== ATG8A Autophagy-related protein 8a in Arabidopsis thaliana ==

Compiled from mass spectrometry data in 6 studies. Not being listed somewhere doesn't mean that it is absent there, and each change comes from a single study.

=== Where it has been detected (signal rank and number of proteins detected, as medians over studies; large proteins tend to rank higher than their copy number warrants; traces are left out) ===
- seedling  #3300 of 6100 (1 study)
- root  #4000 of 7600 (3 studies, 2300 to 4900)
- seed  #4200 of 7800 (1 study)

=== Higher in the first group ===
- Arabidopsis thaliana Col-0 plants | nitrogen starvation vs control with nitrogen | 1.6× (n=4)
- Arabidopsis thaliana plants | carbon starvation vs control with carbon, in atg5 knockout | 2.3× (n=4)
- Arabidopsis thaliana plants | carbon starvation vs control with carbon, in atg7 knockout | 3.1× (n=4)